# Zfp777 (Zinc finger protein 777), Mus musculus

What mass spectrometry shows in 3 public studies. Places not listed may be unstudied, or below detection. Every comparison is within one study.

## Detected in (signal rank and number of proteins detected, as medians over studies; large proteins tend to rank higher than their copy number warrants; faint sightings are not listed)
- pluripotent stem cells | rank 1800 of 7000 (1 study)

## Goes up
- 4 weeks vs 1 week of age, in brain of C57BL/6J mice: 2-fold (n=9)

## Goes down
- 4 weeks vs 1 week of age, in kidney of C57BL/6J mice: 1.5-fold (n=10)
- Slc6a6 (TauT) knockout vs wild type, in Lin-negative leukemia stem cells sorted from spleens of leukemic mice: 1.7-fold (n=5)